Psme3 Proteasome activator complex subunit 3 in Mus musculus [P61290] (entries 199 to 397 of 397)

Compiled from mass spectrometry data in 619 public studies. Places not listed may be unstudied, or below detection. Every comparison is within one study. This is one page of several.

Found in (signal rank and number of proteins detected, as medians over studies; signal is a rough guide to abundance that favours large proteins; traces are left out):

- back skin [no. 1600 of 3600 (1 study)]
- lung neutrophils [no. 1700 of 4000 (2 studies, 1600 to 1800)]
- colon [no. 1600 of 3700 (10 studies, middle half 1500 to 1800)]
- osteoclasts [no. 1600 of 3400 (1 study)]
- lung tumor-derived cells [no. 1200 of 2000 (1 study)]
- lung tumor [no. 1900 of 5000 (2 studies, 1700 to 2100)]
- skin fibroblasts [no. 2000 of 5400 (1 study)]
- brown adipose tissue [no. 2100 of 5600 (6 studies, 2000 to 2500)]
- colon crypt stem cells [no. 1100 of 1600 (1 study)]
- MIN6 cells [no. 2100 of 5600 (2 studies, 2000 to 2200)]
- tendon [no. 1700 of 3600 (1 study)]
- TtT/GF cells [no. 1300 of 2000 (1 study)]
- small intestine epithelium [no. 1900 of 4200 (2 studies, 1500 to 2200)]
- induced regulatory T cells [no. 1800 of 3800 (1 study)]
- peritoneal exudate cells [no. 2000 of 4700 (1 study)]
- blood plasma [no. 1400 of 2400 (1 study)]
- hippocampal neurons [no. 2500 of 7300 (2 studies, 2200 to 2700)]
- muscle [no. 1700 of 3500 (1 study)]
- liver [no. 2100 of 5100 (70 studies, middle half 1600 to 2400)]
- bone marrow-derived dendritic cells [no. 1600 of 2900 (2 studies)]
- blood basophils [no. 1800 of 3700 (1 study)]
- kidney cortex [no. 1200 of 1800 (1 study)]
- inhibitory forebrain neurons [no. 1800 of 3800 (1 study)]
- forepaw [no. 1800 of 3500 (1 study)]
- naive CD4+ T cells [no. 1800 of 3500 (4 studies, 660 to 2400)]
- Paneth cells (Mus musculus with Salmonella enterica) [no. 2000 of 4600 (1 study)]
- skeletal muscle [no. 1800 of 3700 (7 studies, 1500 to 2500)]
- lineage-negative bone marrow cells [no. 1900 of 4000 (1 study)]
- brainstem [no. 2100 of 5000 (2 studies, 1700 to 2500)]
- epididymal white adipose tissue [no. 2300 of 5500 (4 studies, 1600 to 2600)]
- mesangial cells [no. 1800 of 3500 (1 study)]
- muscle-tendon junction [no. 1800 of 3400 (1 study)]
- large intestine [no. 2600 of 7300 (1 study)]
- cortex [no. 2300 of 5400 (2 studies, 2100 to 2500)]
- intestinal epithelial cells [no. 2700 of 7300 (1 study)]
- glomerulus [no. 2400 of 6100 (3 studies, 2200 to 3300)]
- subcutaneous white adipose tissue [no. 2400 of 6100 (3 studies, 2400 to 3100)]
- cerebral cortex [no. 2500 of 6500 (10 studies, middle half 1700 to 3400)]
- lung [no. 2400 of 5800 (17 studies, middle half 1800 to 3200)]
- synovial fluid cells [no. 1800 of 3100 (1 study)]
- prefrontal cortex [no. 2500 of 6200 (3 studies, 1300 to 2800)]
- prostate [no. 1800 of 3100 (2 studies, 1600 to 2000)]
- soleus muscle [no. 2300 of 4800 (3 studies, 1500 to 3100)]
- saliva [no. 1700 of 2700 (1 study)]
- cultured hippocampal neurons [no. 2200 of 4400 (1 study)]
- cecum [no. 2100 of 4200 (1 study)]
- kidney [no. 2500 of 5900 (17 studies, middle half 2000 to 2700)]
- cerebellum [no. 2600 of 6300 (6 studies, 1200 to 3300)]
- cortico-hippocampal neurons [no. 2000 of 3800 (1 study)]
- stomach [no. 2900 of 7700 (3 studies, 2200 to 3000)]
- liver sinusoidal endothelial cells [no. 2700 of 6500 (1 study)]
- small intestine [no. 2600 of 6000 (2 studies, 2100 to 3100)]
- tibialis anterior muscle [no. 1900 of 3000 (1 study)]
- gastric epithelial cells [no. 2300 of 4400 (1 study)]
- lung fibroblasts [no. 2900 of 7100 (1 study)]
- podocytes [no. 2500 of 5500 (2 studies, 2100 to 3000)]
- striatum [no. 2800 of 6500 (3 studies, 2600 to 5100)]
- pancreatic islets [no. 2700 of 5900 (5 studies, 1700 to 3600)]
- heart [no. 2400 of 4700 (17 studies, middle half 1800 to 3000)]
- heart left ventricle [no. 2400 of 4600 (4 studies, 1600 to 3100)]
- naive CD8+ T cells [no. 2400 of 4700 (2 studies, 2300 to 2500)]
- brain [no. 2700 of 5800 (30 studies, middle half 2100 to 3300)]
- frontal cortex [no. 2600 of 5400 (2 studies, 2400 to 2900)]
- hypothalamus [no. 2900 of 6600 (4 studies, 1500 to 3400)]
- gonadal adipose tissue [no. 2900 of 6400 (1 study)]
- hippocampus [no. 2700 of 5500 (21 studies, middle half 2300 to 3100)]
- reprogrammed hepatocytes [no. 2300 of 3800 (1 study)]
- left ventricle [no. 2600 of 4900 (3 studies, 2100 to 3300)]
- left atrium [no. 2800 of 5500 (1 study)]
- nucleus accumbens [no. 2800 of 5400 (1 study)]
- ventral tegmental area [no. 2200 of 3200 (1 study)]
- cortical astrocytes [no. 3100 of 6500 (1 study)]
- dorsal root ganglion [no. 3400 of 7900 (3 studies, 2900 to 3600)]
- alveolar type 2 cells [no. 2400 of 3700 (1 study)]
- liver-recruited macrophages [no. 2600 of 4600 (1 study)]
- right atrium [no. 2900 of 5500 (1 study)]
- aorta [no. 2700 of 4800 (1 study)]
- midbrain [no. 2800 of 5100 (1 study)]
- glomerular endothelial cells [no. 2500 of 4000 (1 study)]
- kidney tubules [no. 3100 of 6100 (2 studies, 2900 to 3300)]
- gastrocnemius muscle [no. 2800 of 4700 (2 studies, 2700 to 2900)]
- thalamus [no. 3900 of 8800 (1 study)]
- right ventricle [no. 3000 of 5000 (2 studies, 2700 to 3300)]
- spinal cord [no. 3200 of 5300 (2 studies, 2100 to 4200)]
- sperm [no. 3200 of 4700 (2 studies, 2900 to 3500)]
- cancer-associated fibroblasts [no. 3500 of 5500 (1 study)]
- forebrain [no. 4200 of 7600 (1 study)]
- kidney glomerulus [no. 4800 of 8800 (1 study)]
- hippocampal graft (Homo sapiens with Mus musculus) [no. 4600 of 7600 (1 study)]
- sciatic nerve [no. 4400 of 7000 (3 studies, 3200 to 4500)]
- thoracic aorta [no. 5100 of 7900 (1 study)]

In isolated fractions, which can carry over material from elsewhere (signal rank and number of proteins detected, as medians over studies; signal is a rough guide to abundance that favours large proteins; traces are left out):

- mesothelial cells, cytosol [no. 360 of 4200 (1 study)]
- hepatic stellate cells, cytosol [no. 330 of 3100 (1 study)]
- early differentiated embryonic stem cells, chromatin [no. 400 of 4200 (1 study)]
- bone marrow, cytoplasm [no. 560 of 7300 (1 study)]
- small intestinal epithelial cells, cytosol [no. 520 of 4900 (1 study)]
- MC38 cells, culture medium [no. 330 of 1800 (1 study)]
- cerebral cortex, cytosol [no. 770 of 8200 (1 study)]
- stem cells, chromatin [no. 590 of 4300 (1 study)]
- Neuro-2a cells, soluble fraction [no. 330 of 1300 (1 study)]
- embryonic stem cells, chromatin [no. 560 of 3500 (3 studies, 490 to 1100)]
- cortical cultures, culture medium (Mus musculus with Human alphaherpesvirus 1) [no. 500 of 2600 (1 study)]
- hippocampus, cytosol [no. 900 of 7800 (1 study)]
- cortical cultures, culture medium [no. 550 of 2500 (1 study)]
- embryonic stem cells, cytosol [no. 640 of 3300 (1 study)]
- C2C12 cells, cytoplasm [no. 940 of 6900 (1 study)]
- epiblast stem cells, chromatin [no. 760 of 4000 (1 study)]
- SCLC cells, extracellular vesicles [no. 580 of 2300 (1 study)]
- hepatic stellate cells, membranes [no. 940 of 3900 (1 study)]
- gonadal white adipocytes, culture medium [no. 1300 of 6900 (1 study)]
- bone marrow, membranes [no. 1500 of 8500 (1 study)]
- embryonic stem cells, nucleus [no. 1200 of 5400 (2 studies, 800 to 1600)]
- T-cell blasts, exosomes [no. 960 of 3500 (1 study)]
- E0771 LM2 cells, plasma membrane [no. 950 of 3300 (1 study)]
- primary myoblasts, cytoplasm [no. 1000 of 3800 (1 study)]
- pancreas, soluble fraction [no. 1100 of 4000 (1 study)]
- bone marrow neutrophils, neutrophil extracellular traps (Mus musculus with SFTS virus) [no. 1200 of 4200 (1 study)]
- mesothelial cells, membranes [no. 1500 of 6000 (1 study)]
- cortical neuron soma, soma [no. 1600 of 5800 (1 study)]
- C2C12 cells, nucleus [no. 1600 of 5800 (1 study)]
- liver, cytoplasm [no. 1800 of 6600 (1 study)]

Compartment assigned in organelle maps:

- proteasome [kidney, liver, tibialis anterior muscle]

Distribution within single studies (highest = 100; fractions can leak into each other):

- thymus 100, spleen 76, lung 14
- BV-2 cells 100, microglia 92, cultured microglia 38
- spleen 100, bone marrow 97, large intestine 54, kidney 49, down to skeletal muscle 33
- paw skin 100, dorsal root ganglion 55, dorsal spinal cord 31, sciatic nerve 24
- fractions of neural stem cells: cytosol 100, whole 66, nucleus 18
- fractions of 4T1 cells: 2800 g pellet 100, large extracellular vesicles 87, small extracellular vesicles 83, blebbisomes 41

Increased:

- whole aorta of Srf-floxed mice treated with tamoxifen; smooth muscle Srf knockout vs Cre-negative control: 1.6× (n=6)
- primary B cells from mouse lymph nodes, activated in culture; LPS + IL-4 stimulation vs naive: 3× (n=3)
- primary B cells from mouse lymph nodes; activated vs naive: 6.9× (n=3)
- CD19+ B cells sorted from lymph nodes of adult C57BL/6 mice; LPS and IL-4 (24 h) vs naive: 3.1× (n=3)
- B cells purified from lymph nodes of adult C57BL/6 mice; anti-CD40 (40 h) vs naive: 2× (n=3)
- B cells purified from lymph nodes of adult C57BL/6 mice; anti-CD40 + IL-4 (40 h) vs naive: 2.5× (n=3)
- B cells purified from lymph nodes of adult C57BL/6 mice; anti-IgM (40 h) vs naive: 3.5× (n=3)
- B cells purified from lymph nodes of adult C57BL/6 mice; anti-IgM + anti-CD40 (40 h) vs naive: 3.8× (n=3); this study has 2 more such comparisons
- CD8+ T cells from wild-type mice; CD3/CD28 stimulation for 48 h vs not stimulated, Foxk1 knockout: 2.6× (n=4)
- mouse embryonic fibroblasts and early iPSC colonies during reprogramming with Yamanaka factors; day 3 vs day 0 of reprogramming, wild-type: 2.6× (n=3)
- kidney of adult mice; unilateral ureteral obstruction vs sham operation: 1.6× (n=5)
- quiescent primary lung fibroblasts from mice, grown to confluence in culture; 32 °C vs 37 °C, both in 350 mOsm/l medium: 1.4× (n=2)
- purified monocytic myeloid-derived suppressor cells differentiated ex vivo from bone marrow of C57BL/6 mice vs ex vivo differentiated bone marrow-derived myeloid cells of C57BL/6 mice cultured in B16F0-MCSF conditioned medium; monocytic MDSC vs TAM: 2.9× (n=3)
- naive CD4+ T cells purified from spleens of mice; 24 h activation with anti-CD3/CD28 vs resting, young mice: 3.8× (n=3)
- primary hepatocytes isolated from liver of adult male C57BL/6NTac mice and 2D-cultured vs liver of adult male C57BL/6NTac mice; 24 h 2D culture of primary hepatocytes vs whole liver: 2.1× (n=8)
- sciatic nerve of 4-week-old male mice; spared nerve injury vs sham surgery, 14 days after: 1.6× (n=6)
- laser-microdissected type I fibers of soleus and tibialis anterior muscle from mice; homozygous R349P desmin knock-in vs wild type, type I fibers: 2× (n=3)
- flow-sorted splenic CD4+ T cells from Plasmodium chabaudi-infected mice at day 6 of infection; activated (CD11a-positive) vs control (CD11a-negative) CD4+ T cells, in wild-type mice: 2.4× (n=3)
- flow-sorted splenic CD4+ T cells from Plasmodium chabaudi-infected mice at day 6 of infection; activated (CD11a-positive) vs control (CD11a-negative) CD4+ T cells, in P2rx7 knockout mice: 2.7× (n=3)

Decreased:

- splenic follicular B cells from mice, sorted and activated in culture with anti-IgM and IL-4 for 24 h; Myc knockout vs control: 2.2× (n=3)
- primary B cells from mouse lymph nodes; MYCi361 vs untreated, both activated: 1.5× (n=3)
- splenic CD23+ B cells from mice, purified and stimulated in vitro; TLR9 ligand added vs none, in Rock1 knockout B cells stimulated with anti-IgM and anti-CD40: 1.4× (n=4)
- mouse Ba/F3 cells expressing FLT3-ITD with the insertion in the juxtamembrane domain; quizartinib (24 h) vs untreated: 1.7× (n=4)
- mouse Ba/F3 cells expressing FLT3-ITD with the insertion in the tyrosine kinase domain; quizartinib (24 h) vs untreated: 1.6× (n=4)
- single pre-implantation mouse embryos; mTOR inhibitor (5 days) vs normal E4.5: 1.6× (n=4)
- brain of C57BL/6J mice; 4 weeks vs 1 week of age: 2.1× (n=9)
- mouse C2C12 myoblast cells; Psme3 siRNA vs control luciferase siRNA: 16× (n=2)
- cytoplasmic fraction of mouse C2C12 myoblast cells; Psme3 siRNA vs control luciferase siRNA: 14× (n=3)
- nuclear fraction of mouse C2C12 myoblast cells; Psme3 siRNA vs control luciferase siRNA: 5.4× (n=3)
- mouse embryonic fibroblasts and early iPSC colonies during reprogramming with Yamanaka factors; CYLD-deficient vs wild-type, day 3 of reprogramming: 1.8× (n=3)
- mouse embryonic fibroblasts and early iPSC colonies during reprogramming with Yamanaka factors; CYLD-deficient vs wild-type, day 4 of reprogramming: 1.7× (n=3)
- chromatin purified by SPACE from 46C mouse embryonic stem cells; 2i + LIF medium vs serum + LIF medium: 1.8× (n=2)
- mouse EPP2 pancreatic cancer cells with doxycycline-induced Cas9; 50 nM rapamycin (40 h) vs DMSO in Ctu1 knockout cells: 1.5× (n=5)
- neutrophils differentiated from mouse Hoxb8 cells for 4 days vs mouse Hoxb8 cell-derived progenitors, before differentiation; day 4 neutrophils vs day 0 progenitors, control cells: 2.7× (n=3)
- kidney of C57BL/6J mice; 4 weeks vs 1 week of age: 1.5× (n=10)
- whole lenses of postnatal day 1 C57BL/6J mice vs whole lenses of embryonic day 15.5 C57BL/6J mice; postnatal day 1 vs embryonic day 15.5, wild type: 1.3× (n=3)
- mouse embryonic fibroblast (MEF) cells; osmotic stress (sucrose 450 mosm/L, 24 h) vs control medium, both mock transfected: 1.7× (n=5)
- mouse embryonic fibroblast (MEF) cells; osmotic stress (sucrose 450 mosm/L, 24 h) vs control medium, both Bpgm knockdown: 1.7× (n=5)
- neocortex lysate of CD-1 mice; E15.5 vs E14: 1.8× (n=3)
- mouse NIH-3T3 fibroblasts; valinomycin with oleic acid vs valinomycin alone: 1.6× (n=3)
- serum-free conditioned medium of mouse RAW264.7 macrophage cells; DMXAA (4 h) vs DMSO: 1.5× (n=3)
- sorted male germ cells from mouse testis; zygotene vs leptotene spermatocytes: 1.6× (n=3)
- spleen of C57BL/6J mice; 4 weeks vs 1 week of age: 1.6× (n=10)
- murine T cells; hypoxia vs normoxia, wild type: 1.5× (n=4)

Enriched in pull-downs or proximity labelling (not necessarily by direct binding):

- anti-FLAG pull-downs from mouse C2C12 myotubes expressing FLAG-C18ORF25 vs anti-FLAG pull-downs from mouse C2C12 myotubes expressing FLAG-GFP; FLAG-C18ORF25 pull-down vs FLAG-GFP alone, basal state: 3.4× (n=4)
- BioID streptavidin pull-downs from cultured mouse cortical neurons; MECP2 BioID pull-down vs luciferase BioID control: 2.3× (n=3)
- affinity pull-downs from cultured mouse cells; wild-type bait pull-down vs control pull-down: 8.7× (n=3)
- streptavidin pull-downs of BirA*-fusion proximity labeling in mouse embryonic fibroblasts (MEFs); BirA*-Roquin-1 pull-down vs BirA* alone: 2.5× (n=4)
- streptavidin pull-downs of EdU-labelled DNA-bound proteins from murine polyomavirus-infected C57 mouse embryonic fibroblasts; EdU pulse vs DMSO control, harvested immediately: 5.3× (n=5)
- anti-FLAG pull-downs from crosslinked chromatin of mouse embryonic stem cells; wild-type Morc3-3xFLAG rescue pull-down vs untagged control pull-down: quantified only in Morc3 wt rescue (n=3)
- control-antibody and anti-ESRRB chromatin immunoprecipitates from crosslinked mouse E14 embryonic stem cells; anti-ESRRB IP vs control antibody IP, asynchronous cells: 4.9× (n=3)
- streptavidin pull-downs from mouse embryonic stem cells; mTurbo-RBM7 (10 min biotin) vs untagged cells (10 min biotin): quantified only in RBM7 10 min (n=3)
- pull-downs with avidin beads from mouse liver lysate; RACK2 pull-down vs beads without RACK2: 3.6× (n=2)

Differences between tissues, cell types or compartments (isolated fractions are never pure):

- Mus musculus; dorsal spinal cord vs dorsal root ganglia: 1.7× lower (n=6)
- Mus musculus; kidney vs brain: 1.4× higher (n=2)
- Mus musculus nuclear extract; kidney vs liver, ZT10: 1.7× lower (n=3)
- Mus musculus; liver vs brain: 1.6× higher (n=2)
- Mus musculus nuclear extract; lung vs liver, ZT7: 1.8× lower (n=3)
- Mus musculus nuclear extract; lung vs liver, ZT10: 2.2× lower (n=3)
- Mus musculus; mesangial cells vs endothelial cells: 1.6× higher (n=5)
- mouse neural stem cells; nucleus vs whole cell input: 3.7× lower (n=4)
- mouse neural stem cells; nucleus vs cytosol: 5.8× lower (n=4)
- Mus musculus; pDC vs cDC1: 2.1× lower (n=4)
- Mus musculus; preCFU-E vs preMegE, both wild type: 1.8× higher (n=3)
- Mus musculus; epithelial cell-enriched fraction vs whole jejunum tissue: 1.5× lower (n=9)
- Mus musculus T-cell blasts; TIS vs parental cell lysate: 8.8× lower (n=3)
- Mus musculus T-cell blasts; exosomes vs parental cell lysate: 7.6× lower (n=3)
- Mus musculus T-cell blasts; TIS vs parental cell lysate: 17× lower (n=3)
- Mus musculus T-cell blasts; exosomes vs parental cell lysate: 1.8× lower (n=3)

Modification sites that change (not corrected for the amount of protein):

- S24 phosphorylation (P61290): mouse NMuMG mammary epithelial cells stably expressing the indicated construct; Fgfr2 lacking exon 18 overexpression vs GFP: 6.1× higher (n=4)
- S24 phosphorylation (P61290): mouse NMuMG mammary epithelial cells stably expressing the indicated construct; Fgfr2 lacking exon 18 vs full-length Fgfr2: quantified only in Fgfr2-dE18 (n=4)